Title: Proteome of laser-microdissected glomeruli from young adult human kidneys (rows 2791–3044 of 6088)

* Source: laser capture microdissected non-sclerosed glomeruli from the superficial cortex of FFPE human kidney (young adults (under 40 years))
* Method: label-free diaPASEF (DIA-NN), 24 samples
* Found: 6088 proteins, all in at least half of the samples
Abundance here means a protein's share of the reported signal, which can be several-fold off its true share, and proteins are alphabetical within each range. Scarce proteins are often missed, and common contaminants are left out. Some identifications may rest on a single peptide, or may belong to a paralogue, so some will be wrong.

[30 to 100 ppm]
* AASDHPPT [Q9NRN7]
* ABCD3 [P28288]
* ABHD11 [Q8NFV4]
* ABHD16A [O95870]
* ACAP2 [Q15057]
* ACP2 [P11117]
* ACTL6A [O96019]
* ACY3 [Q96HD9]
* ACYP1 [P07311]
* AGK [Q53H12]
* AGPAT1 [Q99943]
* AJUBA [Q96IF1]
* ALDH8A1 [Q9H2A2]
* ANKZF1 [Q9H8Y5]
* APPL2 [Q8NEU8]
* ARHGAP23 [Q9P227]
* ARHGEF40 [Q8TER5]
* ASRGL1 [Q7L266]
* ATG3 [Q9NT62]
* ATG7 [O95352]
* ATP2B1 [P20020]
* ATXN10 [Q9UBB4]
* BACC1 [Q8IXM2]
* BAZ1B [Q9UIG0]
* BCKDHA [P12694]
* BLOC1S3 [Q6QNY0]
* CALHM5 [Q8N5C1]
* CASP7 [P55210]
* CBR3 [O75828]
* CBX1 [P83916]
* CCDC43 [Q96MW1]
* CCDC90B [Q9GZT6]
* CCN2 [P29279]
* CD109 [Q6YHK3]
* CD200 [P41217]
* CD99 [P14209]
* CDS2 [O95674]
* CFP [P27918]
* CGGBP1 [Q9UFW8]
* CHTOP [Q9Y3Y2]
* CLYBL [Q8N0X4]
* CNOT1 [A5YKK6]
* CNRIP1 [Q96F85]
* COA3 [Q9Y2R0]
* COLGALT1 [Q8NBJ5]
* COMMD8 [Q9NX08]
* COPG2 [Q9UBF2]
* COQ9 [O75208]
* CPN1 [P15169]
* CRTAC1 [Q9NQ79]
* CTCF [P49711]
* CTSL [P07711]
* D2HGDH [Q8N465]
* DAPK3 [O43293]
* DCAF7 [P61962]
* DDX21 [Q9NR30]
* DERPC [P0CG12]
* DNAJB1 [P25685]
* DNASE2 [O00115]
* DPYD [Q12882]
* DYNC1I1 [O14576]
* EIF2A [Q9BY44]
* EIF5B [O60841]
* ENY2 [Q9NPA8]
* EPN2 [O95208]
* ERC1 [Q8IUD2]
* EVL [Q9UI08]
* FADD [Q13158]
* FAF1 [Q9UNN5]
* FAM114A2 [Q9NRY5]
* FKBP11 [Q9NYL4]
* FTO [Q9C0B1]
* FXR2 [P51116]
* GALNT2 [Q10471]
* GCDH [Q92947]
* GCLM [P48507]
* GGACT [Q9BVM4]
* GNG11 [P61952]
* GOLPH3 [Q9H4A6]
* GSTZ1 [O43708]
* GTF2F2 [P13984]
* GUCY1A1 [Q02108]
* GUSB [P08236]
* HBS1L [Q9Y450]
* HDDC2 [Q7Z4H3]
* HEXA [P06865]
* HMBS [P08397]
* HMGCS2 [P54868]
* HRAS [P01112]
* HTATSF1 [O43719]
* HYI [Q5T013]
* IFIT1 [P09914]
* IGFBP4 [P22692]
* IGHV3-9 [P01782]
* IGKV1-27 [A0A075B6S5]
* IK [Q13123]
* IL16 [Q14005]
* INHBC [P55103]
* INSR [P06213]
* IRF2BPL [Q9H1B7]
* IRF3 [Q14653]
* ITGA11 [Q9UKX5]
* ITPA [Q9BY32]
* JPT1 [Q9UK76]
* KDSR [Q06136]
* LAMA4 [Q16363]
* LARP7 [Q4G0J3]
* LARS2 [Q15031]
* LDHD [Q86WU2]
* LHPP [Q9H008]
* LMAN2L [Q9H0V9]
* LPCAT3 [Q6P1A2]
* LRPAP1 [P30533]
* M6PR [P20645]
* MAGED2 [Q9UNF1]
* MAP2K3 [P46734]
* MARK3 [P27448]
* MECR [Q9BV79]
* MEMO1 [Q9Y316]
* MEPCE [Q7L2J0]
* METAP2 [P50579]
* MFSD10 [Q14728]
* MIOX [Q9UGB7]
* MOB2 [Q70IA6]
* MRE11 [P49959]
* MRPS22 [P82650]
* MRPS23 [Q9Y3D9]
* MTM1 [Q13496]
* MTMR6 [Q9Y217]
* MTMR9 [Q96QG7]
* MTOR [P42345]
* MTRES1 [Q9P0P8]
* MTSS2 [Q765P7]
* MX2 [P20592]
* NADK2 [Q4G0N4]
* NAPG [Q99747]
* NCKIPSD [Q9NZQ3]
* NDUFB7 [P17568]
* NECAP1 [Q8NC96]
* NFKB2 [Q00653]
* NFS1 [Q9Y697]
* NFYB [P25208]
* NOL3 [O60936]
* NOS3 [P29474]
* NOSTRIN [Q8IVI9]
* NRBP2 [Q9NSY0]
* NUBP1 [P53384]
* NUDT3 [O95989]
* NUP107 [P57740]
* OLFML3 [Q9NRN5]
* ORMDL2 [Q53FV1]
* PACSIN3 [Q9UKS6]
* PALD1 [Q9ULE6]
* PALMD [Q9NP74]
* PANK4 [Q9NVE7]
* PARD3 [Q8TEW0]
* PBXIP1 [Q96AQ6]
* PDF [Q9HBH1]
* PEAR1 [Q5VY43]
* PFAS [O15067]
* PHLDB2 [Q86SQ0]
* PHPT1 [Q9NRX4]
* PITRM1 [Q5JRX3]
* PLPP1 [O14494]
* PNN [Q9H307]
* PPM1G [O15355]
* PPP4C [P60510]
* PPP6R1 [Q9UPN7]
* PPP6R2 [O75170]
* PREB [Q9HCU5]
* PRPF3 [O43395]
* PRRC2A [P48634]
* PTPRM [P28827]
* PVR [P15151]
* QTRT1 [Q9BXR0]
* RAB11FIP5 [Q9BXF6]
* RAB12 [Q6IQ22]
* RAB8B [Q92930]
* RABGGTB [P53611]
* RAD21 [O60216]
* RALGAPB [Q86X10]
* RBM25 [P49756]
* RBMS1 [P29558]
* RDH11 [Q8TC12]
* RRP9 [O43818]
* RSL1D1 [O76021]
* SAFB2 [Q14151]
* SBF2 [Q86WG5]
* SCAMP4 [Q969E2]
* SCIN [Q9Y6U3]
* SEC61A1 [P61619]
* SEL1L [Q9UBV2]
* SF3A3 [Q12874]
* SGTA [O43765]
* SHPK [Q9UHJ6]
* SKIC8 [Q9GZS3]
* SLC12A4 [Q9UP95]
* SLC30A1 [Q9Y6M5]
* SLC35B2 [Q8TB61]
* SLC6A19 [Q695T7]
* SLTM [Q9NWH9]
* SMAP2 [Q8WU79]
* SMIM24 [O75264]
* SNCG [O76070]
* SNF8 [Q96H20]
* SNRNP40 [Q96DI7]
* SNX4 [O95219]
* SPCS3 [P61009]
* SRPRB [Q9Y5M8]
* SRSF5 [Q13243]
* STAM2 [O75886]
* SUPT6H [Q7KZ85]
* SURF4 [O15260]
* SUSD2 [Q9UGT4]
* SVIL [O95425]
* TAOK1 [Q7L7X3]
* TAOK3 [Q9H2K8]
* TARS3 [A2RTX5]
* TBC1D13 [Q9NVG8]
* TBCE [Q15813]
* TEX264 [Q9Y6I9]
* TMED5 [Q9Y3A6]
* TMEM192 [Q8IY95]
* TMUB1 [Q9BVT8]
* TNXB [P22105]
* TRIM3 [O75382]
* TRNT1 [Q96Q11]
* TSC22D4 [Q9Y3Q8]
* TUBGCP2 [Q9BSJ2]
* TUBGCP3 [Q96CW5]
* UBA7 [P41226]
* UBAP2L [Q14157]
* UBE2Z [Q9H832]
* UBL4A [P11441]
* UCHL5 [Q9Y5K5]
* UNC119B [A6NIH7]
* USP12 [O75317]
* USP15 [Q9Y4E8]
* VAMP7 [P51809]
* VEGFA [P15692]
* VPS33B [Q9H267]
* VPS37C [A5D8V6]
* VPS45 [Q9NRW7]
* WASHC3 [Q9Y3C0]
* WDR91 [A4D1P6]
* WIPI2 [Q9Y4P8]
* WRNIP1 [Q96S55]
* XRN1 [Q8IZH2]
* YLPM1 [P49750]
* YOD1 [Q5VVQ6]
* ZC3HAV1L [Q96H79]
* ZFYVE19 [Q96K21]
* ZMPSTE24 [O75844]
* ZRANB2 [O95218]